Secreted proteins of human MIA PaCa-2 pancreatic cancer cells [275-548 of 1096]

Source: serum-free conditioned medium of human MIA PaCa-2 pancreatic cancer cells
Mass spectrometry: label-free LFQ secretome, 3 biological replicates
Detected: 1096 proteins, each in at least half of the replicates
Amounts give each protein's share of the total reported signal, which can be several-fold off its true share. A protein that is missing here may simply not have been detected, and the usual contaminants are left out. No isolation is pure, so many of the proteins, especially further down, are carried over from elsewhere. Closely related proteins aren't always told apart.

Basal cell adhesion molecule (BCAM): 370 ppm, usual location: cell membrane; Heterogeneous nuclear ribonucleoprotein U (HNRNPU): 370 ppm, usual location: nucleus and chromosome; Complement C1r subcomponent-like protein (C1RL): 370 ppm, usual location: secreted; Thioredoxin domain-containing protein 5 (TXNDC5): 370 ppm, usual location: endoplasmic reticulum; Serpin H1 (SERPINH1): 370 ppm, usual location: endoplasmic reticulum; Beta-galactoside alpha-2,6-sialyltransferase 1 (ST6GAL1): 370 ppm, usual location: Golgi and secreted; Beta-1,4-galactosyltransferase 5 (B4GALT5): 360 ppm, usual location: Golgi; Polypeptide N-acetylgalactosaminyltransferase 1 (GALNT1): 360 ppm, usual location: Golgi and secreted; Adenomatous polyposis coli protein (APC): 360 ppm, usual location: cell junction and adherens junction; NPC intracellular cholesterol transporter 2 (NPC2): 360 ppm, usual location: secreted and endoplasmic reticulum; Rho GDP-dissociation inhibitor 1 (ARHGDIA): 360 ppm, usual location: cytoplasm; Epidermal growth factor receptor (EGFR): 350 ppm, usual location: cell membrane and endoplasmic reticulum; Progranulin (GRN): 350 ppm, usual location: secreted and lysosome; Elongation factor 1-delta (EEF1D): 340 ppm, usual location: nucleus; Roundabout homolog 4 (ROBO4): 340 ppm; Galectin-3-binding protein (LGALS3BP): 340 ppm, usual location: secreted and extracellular space; Splicing factor, proline- and glutamine-rich (SFPQ): 330 ppm, usual location: nucleus and cytoplasm; Exostosin-like 2 (EXTL2): 330 ppm, usual location: endoplasmic reticulum and secreted; DNA damage-binding protein 1 (DDB1): 330 ppm, usual location: cytoplasm and nucleus; Glycine--tRNA ligase (GARS1): 330 ppm, usual location: cytoplasm and cell projection; Coiled-coil domain-containing protein 80 (CCDC80): 320 ppm, usual location: secreted and extracellular space; ERO1-like protein alpha (ERO1A): 320 ppm, usual location: endoplasmic reticulum and Golgi; Tubulin-specific chaperone A (TBCA): 320 ppm, usual location: cytoplasm and cytoskeleton; Interleukin-6 receptor subunit beta (IL6ST): 320 ppm, usual location: cell membrane and secreted; Amyloid beta precursor like protein 1 (APLP1): 320 ppm, usual location: cell membrane and cytoplasm; Tissue factor pathway inhibitor (TFPI): 320 ppm, usual location: secreted and microsome membrane.
Ephrin type-B receptor 4 (EPHB4): 320 ppm, usual location: cell membrane; Aspartate aminotransferase, cytoplasmic (GOT1): 310 ppm, usual location: cytoplasm; Complement C1r subcomponent (C1R): 310 ppm, usual location: secreted and cell surface; Elongation factor 1-gamma (EEF1G): 310 ppm; Aminoacyl tRNA synthase complex-interacting multifunctional protein 1 (AIMP1): 310 ppm, usual location: nucleus and cytoplasm; Reticulocalbin-1 (RCN1): 310 ppm, usual location: endoplasmic reticulum; Histone H2A type 2-C (H2AC20/H2AC7/H2AC14/…): 310 ppm, usual location: nucleus and chromosome; Hepatocyte growth factor receptor (MET): 300 ppm, usual location: membrane and secreted; Hepatoma-derived growth factor (HDGF): 300 ppm, usual location: nucleus and cytoplasm; Semaphorin-4D (SEMA4D): 300 ppm, usual location: cell membrane; Lactoylglutathione lyase (GLO1): 300 ppm; Natural cytotoxicity triggering receptor 3 ligand 1 (NCR3LG1): 300 ppm, usual location: cell membrane; Glycogen phosphorylase, brain form (PYGB): 290 ppm; Serine protease HTRA1 (HTRA1): 290 ppm, usual location: cell membrane and secreted; Protein-L-isoaspartate(D-aspartate) O-methyltransferase (PCMT1): 290 ppm, usual location: cytoplasm and cytosol; Reticulon-4 receptor-like 1 (RTN4RL1): 290 ppm, usual location: cell membrane and membrane raft; H/ACA ribonucleoprotein complex subunit DKC1 (DKC1): 290 ppm, usual location: nucleus and nucleolus; Stromelysin-3 (MMP11): 290 ppm, usual location: secreted and extracellular space; Protein S100-A11 (S100A11): 290 ppm, usual location: cytoplasm and nucleus; Neurosecretory protein VGF (VGF): 280 ppm, usual location: secreted and cytoplasmic vesicle; 14-3-3 protein zeta/delta (YWHAZ): 280 ppm, usual location: cytoplasm and melanosome; Nectin-2 (NECTIN2): 280 ppm, usual location: cell membrane; Galactocerebrosidase (GALC): 280 ppm, usual location: lysosome; ELAV-like protein 1 (ELAVL1): 280 ppm, usual location: cytoplasm and nucleus; Acid ceramidase (ASAH1): 280 ppm; Junction plakoglobin (JUP): 280 ppm, usual location: cell junction and adherens junction.
Prolyl 3-hydroxylase 1 (P3H1): 280 ppm, usual location: endoplasmic reticulum and secreted; Neuroblast differentiation-associated protein AHNAK (AHNAK): 280 ppm, usual location: nucleus; Glutathione reductase, mitochondrial (GSR): 270 ppm, usual location: mitochondrion and cytoplasm; Fibronectin (FN1): 270 ppm, usual location: secreted and extracellular space; CUB domain-containing protein 1 (CDCP1): 270 ppm, usual location: cell membrane and secreted; Transcobalamin-1 (TCN1): 270 ppm, usual location: secreted; Receptor-type tyrosine-protein phosphatase eta (PTPRJ): 270 ppm, usual location: cell membrane and cell projection; Beta-1,4-galactosyltransferase 1 (B4GALT1): 270 ppm, usual location: Golgi and cell membrane; Semaphorin-6B (SEMA6B): 270 ppm, usual location: cell membrane; Protein RCC2 (RCC2): 260 ppm, usual location: nucleus and nucleolus; Disintegrin and metalloproteinase domain-containing protein 22 (ADAM22): 260 ppm, usual location: cell membrane and cell projection; T-complex protein 1 subunit theta (CCT8): 260 ppm, usual location: cytoplasm and cytoskeleton; Lymphocyte function-associated antigen 3 (CD58): 260 ppm, usual location: cell membrane; Bifunctional heparan sulfate N-deacetylase/N-sulfotransferase 1 (NDST1): 260 ppm, usual location: Golgi; Kin of IRRE-like protein 1 (KIRREL1): 260 ppm, usual location: cell membrane; Olfactomedin-like protein 2A (OLFML2A): 250 ppm, usual location: secreted; High mobility group protein HMG-I/HMG-Y (HMGA1): 250 ppm, usual location: nucleus and chromosome; Cell adhesion molecule 4 (CADM4): 250 ppm, usual location: membrane; Polypeptide N-acetylgalactosaminyltransferase 10 (GALNT10): 250 ppm, usual location: Golgi; Calsyntenin-3 (CLSTN3): 250 ppm, usual location: postsynaptic cell membrane and endoplasmic reticulum; Ribonuclease T2 (RNASET2): 250 ppm, usual location: secreted and lysosome; Heterogeneous nuclear ribonucleoprotein H (HNRNPH1): 250 ppm, usual location: nucleus and nucleoplasm; Heterogeneous nuclear ribonucleoprotein A/B (HNRNPAB): 250 ppm, usual location: nucleus and cytoplasm; Vasodilator-stimulated phosphoprotein (VASP): 250 ppm, usual location: cytoplasm and cytoskeleton; Beta-galactosidase (GLB1): 250 ppm, usual location: lysosome and cytoplasm; Protein disulfide-isomerase (P4HB): 240 ppm, usual location: endoplasmic reticulum and melanosome.
Latrophilin-3 (ADGRL3): 240 ppm; LIM and SH3 domain protein 1 (LASP1): 240 ppm, usual location: cytoplasm and cell cortex; Nascent polypeptide-associated complex subunit alpha (NACA): 240 ppm, usual location: cytoplasm and nucleus; Protein CREG1 (CREG1): 240 ppm, usual location: secreted; Out at first protein homolog (OAF): 240 ppm; Glutamate dehydrogenase 1, mitochondrial (GLUD1): 240 ppm, usual location: mitochondrion and endoplasmic reticulum; Thioredoxin-dependent peroxide reductase, mitochondrial (PRDX3): 240 ppm, usual location: mitochondrion and cytoplasm; Vasorin (VASN): 230 ppm, usual location: membrane and secreted; Histone H4 (H4C1): 230 ppm, usual location: nucleus and chromosome; Sphingomyelin phosphodiesterase (SMPD1): 230 ppm, usual location: lysosome and lipid droplet; Nucleobindin-2 (NUCB2): 230 ppm, usual location: Golgi and membrane; Glucose-6-phosphate isomerase (GPI): 230 ppm, usual location: cytoplasm and secreted; Interferon lambda-1 (IFNL1): 230 ppm, usual location: secreted; Ubiquitin carboxyl-terminal hydrolase 14 (USP14): 220 ppm, usual location: cytoplasm and cell membrane; Polypyrimidine tract-binding protein 1 (PTBP1): 220 ppm, usual location: nucleus; Tissue alpha-L-fucosidase (FUCA1): 220 ppm, usual location: lysosome; Discoidin, CUB and LCCL domain-containing protein 2 (DCBLD2): 220 ppm, usual location: membrane; Heat shock 70 kDa protein 4 (HSPA4): 220 ppm, usual location: cytoplasm; Calreticulin (CALR): 220 ppm, usual location: endoplasmic reticulum and cytoplasm; Far upstream element-binding protein 2 (KHSRP): 220 ppm, usual location: nucleus and cytoplasm; Interleukin-27 receptor subunit alpha (IL27RA): 220 ppm, usual location: membrane; Serine/threonine-protein kinase PAK 2 (PAK2): 220 ppm, usual location: cytoplasm and nucleus; Epithelial discoidin domain-containing receptor 1 (DDR1): 210 ppm, usual location: cell membrane and secreted; Multiple epidermal growth factor-like domains protein 8 (MEGF8): 210 ppm, usual location: membrane; Protein O-glucosyltransferase 3 (POGLUT3): 210 ppm, usual location: endoplasmic reticulum; Poly(rC)-binding protein 1 (PCBP1): 210 ppm, usual location: nucleus and cytoplasm.
Histone H2B type 1-N (H2BC15/H2BC14/H2BC12L/…): 210 ppm, usual location: nucleus and chromosome; Prolow-density lipoprotein receptor-related protein 1 (LRP1): 210 ppm, usual location: cell membrane and membrane; Complement factor B (CFB): 210 ppm, usual location: secreted and cell surface; Bifunctional glutamate/proline--tRNA ligase (EPRS1): 210 ppm, usual location: cytoplasm and cytosol; Podocalyxin (PODXL): 210 ppm, usual location: apical cell membrane and cell projection; Peroxiredoxin-4 (PRDX4): 210 ppm, usual location: cytoplasm and endoplasmic reticulum; Ephrin-B1 (EFNB1): 200 ppm, usual location: cell membrane and membrane raft; Transitional endoplasmic reticulum ATPase (VCP): 200 ppm, usual location: cytoplasm and cytosol; Talin-1 (TLN1): 200 ppm, usual location: cell projection and ruffle membrane; FACT complex subunit SSRP1 (SSRP1): 200 ppm, usual location: nucleus and nucleolus; Nucleolar protein 58 (NOP58): 200 ppm, usual location: nucleus and nucleolus; Transaldolase (TALDO1): 200 ppm, usual location: nucleus and cytoplasm; Iduronate 2-sulfatase (IDS): 200 ppm, usual location: lysosome; Rab GDP dissociation inhibitor beta (GDI2): 200 ppm, usual location: cytoplasm and membrane; Carbohydrate sulfotransferase 10 (CHST10): 200 ppm, usual location: Golgi; Very low-density lipoprotein receptor (VLDLR): 200 ppm, usual location: cell membrane and membrane; Cyclic AMP-dependent transcription factor ATF-6 alpha (ATF6): 200 ppm, usual location: endoplasmic reticulum and Golgi; Nuclear mitotic apparatus protein 1 (NUMA1): 200 ppm, usual location: nucleus and nucleoplasm; Cytochrome c (CYCS): 200 ppm, usual location: mitochondrion; Macrophage-capping protein (CAPG): 200 ppm, usual location: nucleus and cytoplasm; Chloride intracellular channel protein 4 (CLIC4): 200 ppm, usual location: cytoplasm and cytoskeleton; Microtubule-associated protein 4 (MAP4): 190 ppm, usual location: cytoplasm and cytoskeleton; Enhancer of rudimentary homolog (ERH): 190 ppm, usual location: nucleus; NSFL1 cofactor p47 (NSFL1C): 190 ppm, usual location: nucleus and Golgi; ADAMTS-like protein 1 (ADAMTSL1): 190 ppm, usual location: secreted and extracellular space; Malate dehydrogenase, cytoplasmic (MDH1): 190 ppm, usual location: cytoplasm and cytosol.
Nucleolar protein 56 (NOP56): 190 ppm, usual location: nucleus and nucleolus; Interleukin enhancer-binding factor 2 (ILF2): 190 ppm, usual location: nucleus and nucleolus; Alpha-1,6-mannosyl-glycoprotein 2-beta-N-acetylglucosaminyltransferase (MGAT2): 190 ppm, usual location: Golgi; Eukaryotic translation initiation factor 5A-2 (EIF5A2/EIF5AL1/EIF5A): 190 ppm, usual location: cytoplasm and nucleus; Disintegrin and metalloproteinase domain-containing protein 17 (ADAM17): 180 ppm, usual location: cell membrane; Nicastrin (NCSTN): 180 ppm, usual location: membrane and cytoplasmic vesicle membrane; Lamina-associated polypeptide 2, isoforms beta/gamma (TMPO): 180 ppm, usual location: nucleus and cytoplasm; Poly [ADP-ribose] polymerase 1 (PARP1): 180 ppm, usual location: chromosome and nucleus; Extracellular serine/threonine protein kinase FAM20C (FAM20C): 180 ppm, usual location: Golgi and secreted; Immunoglobulin superfamily member 8 (IGSF8): 180 ppm, usual location: cell membrane; Vascular endothelial growth factor C (VEGFC): 180 ppm, usual location: secreted; Glycogenin-1 (GYG1): 170 ppm, usual location: cytoplasm and nucleus; C-X-C motif chemokine 16 (CXCL16): 170 ppm, usual location: cell membrane and secreted; Calpastatin (CAST): 170 ppm; Apoptosis-inducing factor 1, mitochondrial (AIFM1): 170 ppm, usual location: mitochondrion and cytoplasm; DNA repair nuclease/redox regulator APEX1 (APEX1): 170 ppm, usual location: nucleus and nucleolus; High mobility group protein B3 (HMGB3): 170 ppm, usual location: nucleus and chromosome; Semaphorin-7A (SEMA7A): 170 ppm, usual location: cell membrane; Myosin light polypeptide 6 (MYL6): 170 ppm; MARCKS-related protein (MARCKSL1): 170 ppm, usual location: cytoplasm and cytoskeleton; Glycoprotein endo-alpha-1,2-mannosidase-like protein (MANEAL): 170 ppm, usual location: Golgi; Myosin-7 (MYH7/MYH6): 170 ppm, usual location: cytoplasm and myofibril; Transgelin-2 (TAGLN2): 170 ppm; Microtubule-associated protein RP/EB family member 1 (MAPRE1): 170 ppm, usual location: cytoplasm and cytoskeleton; T-complex protein 1 subunit alpha (TCP1): 160 ppm, usual location: cytoplasm and cytosol; Far upstream element-binding protein 1 (FUBP1): 160 ppm, usual location: nucleus.
Creatine kinase M-type (CKM): 160 ppm, found in 2 of 3, usual location: cytoplasm; Hsp90 co-chaperone Cdc37 (CDC37): 160 ppm, usual location: cytoplasm; Golgi integral membrane protein 4 (GOLIM4): 160 ppm, usual location: Golgi and endosome membrane; Cytokine receptor-like factor 1 (CRLF1): 160 ppm, usual location: secreted; Spectrin beta chain, non-erythrocytic 1 (SPTBN1): 160 ppm, usual location: cytoplasm and cytoskeleton; Thyroid hormone receptor-associated protein 3 (THRAP3): 160 ppm, usual location: nucleus and nucleoplasm; Heparan-sulfate 6-O-sulfotransferase 1 (HS6ST1): 160 ppm, usual location: membrane; Sialidase-1 (NEU1): 160 ppm, usual location: lysosome and cell membrane; Nucleolar and coiled-body phosphoprotein 1 (NOLC1): 150 ppm, usual location: nucleus and nucleolus; Oxygen-dependent coproporphyrinogen-III oxidase, mitochondrial (CPOX): 150 ppm, usual location: mitochondrion; Platelet-derived growth factor C (PDGFC): 150 ppm, usual location: cytoplasm and cytosol; Ribosome-binding protein 1 (RRBP1): 150 ppm, usual location: endoplasmic reticulum; Low-density lipoprotein receptor-related protein 8 (LRP8): 150 ppm, usual location: cell membrane and secreted; UDP-GlcNAc:betaGal beta-1,3-N-acetylglucosaminyltransferase 9 (B3GNT9): 150 ppm, usual location: Golgi; N-acetylglucosamine-1-phosphodiester alpha-N-acetylglucosaminidase (NAGPA): 150 ppm, usual location: Golgi; Ras GTPase-activating-like protein IQGAP1 (IQGAP1): 150 ppm, usual location: cell membrane and nucleus; Elongation factor 1-alpha 2 (EEF1A2): 150 ppm, usual location: endoplasmic reticulum; Serine/arginine-rich splicing factor 1 (SRSF1): 150 ppm, usual location: cytoplasm and nucleus; Stathmin (STMN1): 150 ppm, usual location: cytoplasm and cytoskeleton; Cyclic AMP-dependent transcription factor ATF-6 beta (ATF6B): 150 ppm, usual location: endoplasmic reticulum and nucleus; Nuclear migration protein nudC (NUDC): 150 ppm, usual location: cytoplasm and cytoskeleton; Splicing factor 3A subunit 1 (SF3A1): 150 ppm, usual location: nucleus; Nucleotide exchange factor SIL1 (SIL1): 150 ppm, usual location: endoplasmic reticulum; Protein arginine N-methyltransferase 1 (PRMT1): 150 ppm, usual location: nucleus and nucleoplasm; ADP-sugar pyrophosphatase (NUDT5): 150 ppm, usual location: nucleus; X-ray repair cross-complementing protein 5 (XRCC5): 150 ppm, usual location: nucleus and nucleolus.
Cell adhesion molecule 2 (CADM2): 150 ppm, usual location: cell membrane and synapse; Transcription factor BTF3 (BTF3): 140 ppm, usual location: cytoplasm and nucleus; Galectin-1 (LGALS1): 140 ppm, usual location: secreted and extracellular space; Neurogenic locus notch homolog protein 2 (NOTCH2): 140 ppm, usual location: cell membrane and nucleus; Spliceosome RNA helicase DDX39B (DDX39B/DDX39A): 140 ppm, usual location: nucleus and cytoplasm; Lamin-B2 (LMNB2): 140 ppm, usual location: nucleus; Pre-mRNA 3'-end-processing factor FIP1 (FIP1L1): 140 ppm, usual location: nucleus; Alpha-1,3-mannosyl-glycoprotein 4-beta-N-acetylglucosaminyltransferase B (MGAT4B): 140 ppm, usual location: Golgi; Protein FAM3A (FAM3A): 140 ppm, usual location: secreted; Nectin-1 (NECTIN1): 140 ppm, usual location: cell membrane and cell junction; Delta(3,5)-Delta(2,4)-dienoyl-CoA isomerase, mitochondrial (ECH1): 140 ppm, usual location: mitochondrion and peroxisome; Heterogeneous nuclear ribonucleoprotein A1 (HNRNPA1/HNRNPA1L2): 140 ppm, usual location: nucleus and cytoplasm; Repulsive guidance molecule B (RGMB): 130 ppm, usual location: cell membrane and membrane raft; Eukaryotic translation initiation factor 4B (EIF4B): 130 ppm; Membrane-bound transcription factor site-1 protease (MBTPS1): 130 ppm, usual location: endoplasmic reticulum and Golgi; Beta-1,4-galactosyltransferase 4 (B4GALT4): 130 ppm, usual location: Golgi and secreted; DNA-directed RNA polymerase I subunit RPA34 (POLR1G): 130 ppm, usual location: nucleus and nucleolus; Glutathione S-transferase omega-1 (GSTO1): 130 ppm, usual location: cytoplasm and cytosol; Butyrophilin subfamily 2 member A1 (BTN2A1/BTN2A2): 130 ppm, usual location: membrane; UDP-N-acetylhexosamine pyrophosphorylase (UAP1): 130 ppm, usual location: cytoplasm and cytosol; Disintegrin and metalloproteinase domain-containing protein 15 (ADAM15): 130 ppm, usual location: endomembrane system and cell junction; Heat shock 70 kDa protein 1B (HSPA1B/HSPA1A): 120 ppm, usual location: cytoplasm and cytoskeleton; Carbohydrate sulfotransferase 15 (CHST15): 120 ppm, usual location: Golgi; Lysosome-associated membrane glycoprotein 2 (LAMP2): 120 ppm, usual location: lysosome and endosome membrane; Adenosylhomocysteinase (AHCY): 120 ppm, usual location: cytoplasm and melanosome; Discoidin domain-containing receptor 2 (DDR2): 120 ppm, usual location: cell membrane.
Splicing factor 3B subunit 3 (SF3B3): 120 ppm, usual location: nucleus; N-acetylgalactosaminyltransferase 7 (GALNT7): 120 ppm, usual location: Golgi; Y-box-binding protein 1 (YBX1): 120 ppm, usual location: cytoplasm and nucleus; Inorganic pyrophosphatase (PPA1): 120 ppm, usual location: cytoplasm; Matrilin-2 (MATN2): 120 ppm, usual location: secreted; SERPINE1 mRNA-binding protein 1 (SERBP1): 120 ppm, usual location: cytoplasm and nucleus; Protein O-mannose kinase (POMK): 110 ppm, usual location: endoplasmic reticulum; Beta-1,4-galactosyltransferase 3 (B4GALT3): 110 ppm, usual location: Golgi; Prostaglandin F2 receptor negative regulator (PTGFRN): 110 ppm, usual location: endoplasmic reticulum and Golgi; 72 kDa type IV collagenase (MMP2): 110 ppm, usual location: secreted and extracellular space; Neural proliferation differentiation and control protein 1 (NPDC1): 110 ppm, usual location: membrane; Cell growth regulator with EF hand domain protein 1 (CGREF1): 110 ppm, usual location: secreted; Methylthioribulose-1-phosphate dehydratase (APIP): 110 ppm, usual location: cytoplasm; Carbohydrate sulfotransferase 12 (CHST12): 110 ppm, usual location: Golgi; Protein jagged-1 (JAG1): 110 ppm, usual location: membrane and cell membrane; Tripeptidyl-peptidase 2 (TPP2): 110 ppm, found in 2 of 3, usual location: cytoplasm and nucleus; Matrin-3 (MATR3): 110 ppm, usual location: nucleus; Tropomyosin alpha-4 chain (TPM4): 110 ppm, usual location: cytoplasm and cytoskeleton; Laminin subunit beta-1 (LAMB1): 110 ppm, usual location: secreted and extracellular space; Arylsulfatase K (ARSK): 110 ppm, usual location: secreted and lysosome; Ubiquitin carboxyl-terminal hydrolase 5 (USP5): 110 ppm, usual location: cytoplasm and stress granule; Peptidyl-prolyl cis-trans isomerase C (PPIC): 110 ppm, usual location: cytoplasm; Phosphoglycerate mutase 1 (PGAM1/PGAM2): 110 ppm; Eukaryotic translation initiation factor 3 subunit G (EIF3G): 110 ppm, usual location: cytoplasm and nucleus; Proteasome subunit alpha type-6 (PSMA6): 110 ppm, usual location: cytoplasm and nucleus; T-complex protein 1 subunit delta (CCT4): 110 ppm, usual location: cytoplasm and melanosome.
Golgin subfamily A member 3 (GOLGA3): 110 ppm, usual location: cytoplasm and Golgi; Endoplasmin (HSP90B1): 100 ppm, usual location: endoplasmic reticulum and sarcoplasmic reticulum lumen; Interleukin enhancer-binding factor 3 (ILF3): 100 ppm, usual location: nucleus and nucleolus; Fascin (FSCN1): 100 ppm, usual location: cytoplasm and cytosol; V-type proton ATPase subunit S1 (ATP6AP1): 100 ppm, usual location: endoplasmic reticulum and cytoplasmic vesicle; Polyadenylate-binding protein 4 (PABPC4): 100 ppm, usual location: cytoplasm; FACT complex subunit SPT16 (SUPT16H): 100 ppm, usual location: nucleus and chromosome; Arylsulfatase B (ARSB): 100 ppm, usual location: lysosome and cell surface; Matrilin-3 (MATN3): 99 ppm, usual location: secreted; Leucine-rich repeat flightless-interacting protein 1 (LRRFIP1): 99 ppm, usual location: nucleus and cytoplasm; THO complex subunit 4 (ALYREF): 99 ppm, usual location: nucleus and cytoplasm; CAP-Gly domain-containing linker protein 1 (CLIP1): 99 ppm, usual location: cytoplasm and cytoskeleton; Lysosomal thioesterase PPT2 (PPT2): 99 ppm, usual location: lysosome; Polypeptide N-acetylgalactosaminyltransferase 4 (GALNT4): 99 ppm, usual location: Golgi; Phosphoserine aminotransferase (PSAT1): 98 ppm; Endothelial differentiation-related factor 1 (EDF1): 98 ppm, usual location: cytoplasm and nucleus; Eukaryotic translation initiation factor 3 subunit B (EIF3B): 98 ppm, usual location: cytoplasm and stress granule; Actin, alpha skeletal muscle (ACTA1/ACTC1/ACTG2/…): 97 ppm, usual location: cytoplasm and cytoskeleton; HLA class I histocompatibility antigen, B alpha chain (HLA-B): 97 ppm, usual location: cell membrane and endoplasmic reticulum; F-actin-capping protein subunit beta (CAPZB): 96 ppm, usual location: cytoplasm and cytoskeleton; Chromobox protein homolog 3 (CBX3): 96 ppm, usual location: nucleus; Exostosin-2 (EXT2): 96 ppm, usual location: Golgi and endoplasmic reticulum; Proteasome subunit beta type-1 (PSMB1): 95 ppm, usual location: cytoplasm and nucleus; Histone H1.5 (H1-5): 94 ppm, usual location: nucleus and chromosome; Alpha-2-macroglobulin receptor-associated protein (LRPAP1): 93 ppm, usual location: rough endoplasmic reticulum lumen and endoplasmic reticulum; Tropomodulin-3 (TMOD3): 92 ppm, usual location: cytoplasm and cytoskeleton.
Neuropilin-1 (NRP1): 92 ppm, usual location: secreted and mitochondrion; Sodium-coupled neutral amino acid symporter 2 (SLC38A2): 91 ppm, usual location: cell membrane; Protein OS-9 (OS9): 91 ppm, usual location: endoplasmic reticulum; Heterogeneous nuclear ribonucleoprotein F (HNRNPF): 90 ppm, usual location: nucleus and nucleoplasm; Proliferating cell nuclear antigen (PCNA): 90 ppm, usual location: nucleus; V-set and transmembrane domain-containing protein 2-like protein (VSTM2L): 90 ppm; Granulocyte colony-stimulating factor (CSF3): 90 ppm, usual location: secreted; Lysosomal acid phosphatase (ACP2): 90 ppm, usual location: lysosome; Fibulin-1 (FBLN1): 89 ppm, usual location: secreted and extracellular space; Histone H3.2 (H3C15/H3-4/H3-3A/…): 89 ppm, usual location: nucleus and chromosome; Low-density lipoprotein receptor-related protein 11 (LRP11): 88 ppm, usual location: membrane; Adhesion G protein-coupled receptor L1 (ADGRL1): 88 ppm, usual location: cell membrane and cell projection; Heat shock protein 105 kDa (HSPH1): 88 ppm, usual location: cytoplasm; Carbohydrate sulfotransferase 3 (CHST3): 88 ppm, usual location: Golgi.